## Wdr55 – WD repeat-containing protein 55, Mus musculus [Q9CX97]

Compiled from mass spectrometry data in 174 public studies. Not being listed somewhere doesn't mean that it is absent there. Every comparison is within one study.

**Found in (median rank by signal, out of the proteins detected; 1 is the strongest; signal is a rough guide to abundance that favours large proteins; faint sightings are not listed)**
* IMG microglial cells: #1600 of 7700 (2 studies, 950 to 2200)
* naive CD8+ T cells: #1300 of 4300 (1 study)
* muscle stem cells: #1900 of 6900 (1 study)
* pluripotent stem cells: #1900 of 7000 (1 study)
* MIN6 cells: #2300 of 8300 (1 study)
* CD8+ T cells: #2200 of 6700 (11 studies, middle half 1900 to 2600)
* naive CD4+ T cells: #1800 of 4200 (2 studies, 1500 to 2100)
* marginal zone B cells: #2000 of 4900 (1 study)
* splenic marginal zone B cells: #2000 of 4900 (1 study)
* activated B cells: #2500 of 7800 (2 studies, 2100 to 2900)
* Pfa1 cells: #1900 of 4100 (1 study)
* mIMCD-3 cells: #2100 of 5100 (2 studies, 2000 to 2200)
* immortalized bone marrow-derived macrophages: #2100 of 5100 (3 studies, 1500 to 2400)
* neural stem cells: #2400 of 6000 (2 studies, 1000 to 3700)
* cytotoxic T cells: #2500 of 6600 (5 studies, 2200 to 3000)
* activated splenocytes: #2200 of 5000 (1 study)
* T cells: #2900 of 7400 (1 study)
* KPK cells: #2000 of 3700 (1 study)
* N9 microglia: #2700 of 6300 (1 study)
* AML cells: #2600 of 5600 (1 study)
* spermatogonia: #2700 of 5900 (2 studies, 2100 to 3300)
* small cell lung cancer cells: #2600 of 5700 (1 study)
* Hepa 1-6 cells: #2700 of 6100 (2 studies, 2200 to 3300)
* pancreatic epithelial cells: #2500 of 5400 (1 study)
* kidney medullary cells: #2300 of 4200 (1 study)
* Ba/F3 cells: #2600 of 5300 (2 studies, 2300 to 3000)
* BV-2 cells: #2800 of 6200 (3 studies, 2000 to 4100)
* LM3 cells: #2700 of 5800 (1 study)
* BMA3.1A7 cells: #2700 of 5500 (1 study)
* fetal liver HSPCs: #2200 of 3800 (1 study)
* primary neurons: #3500 of 9200 (1 study)
* Th2 cells: #3200 of 7200 (2 studies, 1600 to 4700)
* CD4+ T cells: #3200 of 7100 (7 studies, 2500 to 3700)
* iKras PDAC cells: #2700 of 5100 (1 study)
* AML12 cells: #2400 of 4100 (3 studies, 2300 to 2800)
* activated CD4+ T cells: #2600 of 4600 (2 studies, 2500 to 2800)
* spleen B cells: #3000 of 5900 (2 studies)
* pancreas: #3500 of 7900 (1 study)
* spleen T cells: #2300 of 3300 (1 study)
* immortalized macrophages: #2800 of 4900 (1 study)
* bone marrow: #3500 of 7600 (2 studies, 3400 to 3500)
* blood progenitor cells: #3600 of 8300 (1 study)
* embryonic stem cells: #3000 of 5600 (17 studies, middle half 2600 to 3100)
* NSC-34 cells: #3200 of 6300 (1 study)
* preCFU-E bone marrow progenitors: #2700 of 4400 (1 study)
* tenocytes: #3200 of 6200 (1 study)
* ML-1 cells: #3400 of 7000 (1 study)
* blood myeloid cells: #3200 of 6000 (1 study)
* thymus: #3700 of 7800 (3 studies, 2200 to 4800)
* RAW264.7 cells: #3200 of 5700 (2 studies, 3100 to 3300)
* pelvis: #3300 of 6100 (1 study)
* MutuDC cells: #3400 of 6400 (1 study)
* B cells: #3500 of 6800 (2 studies, 3300 to 3700)
* bone marrow-derived macrophages: #3500 of 6500 (3 studies, 3500 to 4800)
* microglia: #3700 of 7200 (4 studies, 1700 to 6500)
* B16-F10 cells: #3700 of 7400 (1 study)
* posterior presomitic mesoderm: #3700 of 7400 (1 study)
* anterior presomitic mesoderm: #3800 of 7500 (1 study)
* embryonic fibroblasts: #3500 of 6700 (14 studies, middle half 3000 to 5000)
* spleen: #3900 of 8100 (7 studies, 3500 to 5000)
* spinal cord macrophages: #4000 of 8400 (1 study)
* NIH-3T3 cells: #3600 of 6800 (2 studies, 3000 to 4200)
* Neuro-2a cells: #3700 of 7200 (2 studies, 3500 to 4000)
* retinal progenitor cells: #3000 of 4700 (1 study)
* E0771 cells: #3500 of 6000 (1 study)
* MEF cells: #3200 of 5100 (1 study)
* Th17 cells: #3500 of 6000 (1 study)
* C2C12 cells: #3600 of 6100 (2 studies, 3300 to 3800)
* LLC cells: #3400 of 5500 (1 study)
* somites: #4000 of 7500 (1 study)
* embryo: #3600 of 5700 (1 study)
* forearm bone: #3800 of 6400 (1 study)
* J774A.1 cells: #3700 of 5900 (1 study)
* gastruloids: #3500 of 5500 (1 study)
* femur: #3800 of 6200 (1 study)
* intestinal organoids: #3500 of 5300 (2 studies, 3100 to 4000)
* embryonic cerebral cortex: #3600 of 5300 (1 study)
* bone marrow inflammatory monocytes: #4000 of 6700 (1 study)
* liver: #4300 of 7900 (8 studies, middle half 4100 to 5000)
* hepatoma cells: #4600 of 8600 (1 study)
* colon epithelial cells: #4000 of 6200 (2 studies, 3100 to 4800)
* head: #3800 of 5800 (1 study)
* cancer-associated fibroblasts: #3800 of 5500 (1 study)
* fibroblasts: #4500 of 7900 (1 study)
* lung adenocarcinoma cells: #3800 of 5500 (1 study)
* pancreatic cancer cells: #4400 of 7100 (1 study)
* hematopoietic progenitor cells: #4200 of 6600 (1 study)
* embryo head: #4500 of 7400 (1 study)
* kidney: #4300 of 6800 (3 studies, 3700 to 5800)
* round spermatids: #4400 of 7000 (1 study)
* spermatocytes: #4500 of 7000 (1 study)
* ovary: #4900 of 7900 (1 study)
* testis: #5300 of 8900 (2 studies, 4000 to 6500)
* cultured microglia: #4800 of 7000 (1 study)
* brain: #5900 of 11000 (1 study)
* colon: #5700 of 9400 (2 studies, 5400 to 6000)
* brown adipose tissue: #5400 of 7900 (1 study)
* spinal cord stem cell cultures: #5300 of 7700 (1 study)
* visceral adipose tissue: #5800 of 8700 (1 study)
* kidney glomerulus: #6000 of 8800 (1 study)

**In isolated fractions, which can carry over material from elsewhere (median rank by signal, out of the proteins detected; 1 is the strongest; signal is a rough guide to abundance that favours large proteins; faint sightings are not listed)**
* embryonic stem cells, chromatin: #1300 of 6100 (2 studies, 930 to 1700)
* embryonic stem cells, nucleus: #1900 of 6700 (1 study)

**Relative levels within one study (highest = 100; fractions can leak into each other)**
* BV-2 cells 100, microglia 47, cultured microglia 20

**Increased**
* LPS + IL-4 stimulation vs naive [primary B cells from mouse lymph nodes, activated in culture]: 2-fold (n=3)
* wild-type C. rodentium-attached cells (6 dpi) vs uninfected [EpCAM+ colonic epithelial cells sorted from distal colon of C57BL/6 mice]: 1.5-fold (n=3)
* CRM12 C. rodentium-attached cells (6 dpi) vs uninfected [EpCAM+ colonic epithelial cells sorted from distal colon of C57BL/6 mice]: 1.6-fold (n=3)
* day 3 vs day 0 of reprogramming, CYLD-deficient [mouse embryonic fibroblasts and early iPSC colonies during reprogramming with Yamanaka factors]: 2.7-fold (n=3)
* 72 h of epiblast-like cell induction vs untreated [mouse embryonic stem cells (E14TG2a) differentiated towards epiblast-like cells]: 1.5-fold (n=4)
* serum/LIF steady state vs 2iL ground state [mouse E14Tg2a embryonic stem cells]: 2-fold (n=3)
* epiblast-like stem cells (72 h) vs 2iL ground state [mouse E14Tg2a embryonic stem cells]: 1.5-fold (n=3)
* 2iL to serum/LIF for 1 day vs 2iL [mouse E14Tg2a embryonic stem cells]: 1.8-fold (n=3)
* 2iL to serum/LIF for 3 days vs 2iL [mouse E14Tg2a embryonic stem cells]: 2-fold (n=3); this study has 2 more such comparisons

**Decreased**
* Myc knockout vs control [splenic follicular B cells from mice, sorted and activated in culture with anti-IgM and IL-4 for 24 h]: 1.6-fold (n=3)
* C. rodentium-attached vs non-attached cells, wild-type infection at 6 dpi [EpCAM+ colonic epithelial cells sorted from distal colon of C57BL/6 mice]: 1.8-fold (n=3)
* C. rodentium-attached vs non-attached cells, CRM12 infection at 6 dpi [EpCAM+ colonic epithelial cells sorted from distal colon of C57BL/6 mice]: 1.4-fold (n=3)
* 2i + LIF medium vs serum + LIF medium [chromatin purified by SPACE from 46C mouse embryonic stem cells]: 1.6-fold (n=2)
* IgE and IL-33 vs untreated [cultured primary mouse mast cells]: 2.3-fold (n=4)
* IL-4 and IL-33 vs untreated [cultured primary mouse mast cells]: 1.9-fold (n=4)
* IgE, IL-4 and IL-33 vs untreated [cultured primary mouse mast cells]: 2.5-fold (n=4)
* osmotic stress (sucrose 450 mosm/L, 24 h) vs control medium, both mock transfected [mouse embryonic fibroblast (MEF) cells]: 1.8-fold (n=5)
* zygotene vs leptotene spermatocytes [sorted male germ cells from mouse testis]: 2.5-fold (n=3)
* early diplotene vs late pachytene spermatocytes [sorted male germ cells from mouse testis]: 1.5-fold (n=3)
* cold (5 °C) vs thermoneutral (30 °C), 3 weeks [subcutaneous white adipose tissue of male C57BL/6J mice]: quantified only in sWAT thermoneutral (n=5)

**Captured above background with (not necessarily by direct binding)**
* p3xFlag-HMGB1 pull-down vs non-tagged HMGB1 control, both LPS-treated [anti-FLAG pull-downs from culture supernatant of mouse SIM-A9 microglial cells with doxycycline-induced HMGB1 expression]: 2.9-fold (n=3)

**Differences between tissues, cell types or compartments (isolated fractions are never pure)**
* kidney vs liver, ZT7 [Mus musculus nuclear extract]: 1.6-fold higher (n=3)
* lung vs liver, ZT7 [Mus musculus nuclear extract]: 2.6-fold lower (n=3)
* thymus vs spleen [Mus musculus]: 1.5-fold higher (n=3)

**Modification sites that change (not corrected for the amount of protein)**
* S13 phosphorylation (Q9CX97): TNF vs untreated, both unstimulated [mouse 3T3-L1 adipocytes differentiated in culture]: 2.2-fold higher (n=4)
* S380 phosphorylation (Q9CX97): dexamethasone vs untreated, both unstimulated [mouse 3T3-L1 adipocytes differentiated in culture]: 2.4-fold higher (n=4)
* S380 phosphorylation (Q9CX97): TNF vs untreated, both unstimulated [mouse 3T3-L1 adipocytes differentiated in culture]: 2.4-fold higher (n=4)
* S8 phosphorylation (Q9CX97): TNF vs untreated, both unstimulated [mouse 3T3-L1 adipocytes differentiated in culture]: 2.9-fold higher (n=4)
* T4 phosphorylation (Q9CX97): TNF vs untreated, both unstimulated [mouse 3T3-L1 adipocytes differentiated in culture]: 3.4-fold higher (n=4)